Oryza sativa SCAMP5 Secretory carrier-associated membrane protein 5

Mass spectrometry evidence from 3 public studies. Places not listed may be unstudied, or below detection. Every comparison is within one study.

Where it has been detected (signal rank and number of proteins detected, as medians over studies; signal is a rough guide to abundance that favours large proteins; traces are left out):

seed  rank 3400 of 6000 (1 study)
shoot  rank 3000 of 4300 (1 study)

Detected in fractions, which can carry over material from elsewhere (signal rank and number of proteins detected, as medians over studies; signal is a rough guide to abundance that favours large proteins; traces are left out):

leaf sheath, plasma membrane  rank 540 of 1900 (1 study)
shoot, extracellular vesicles  rank 1100 of 3900 (1 study)

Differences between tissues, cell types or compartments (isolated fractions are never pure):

Oryza sativa; seed vs leaf: 2-fold higher (n=3)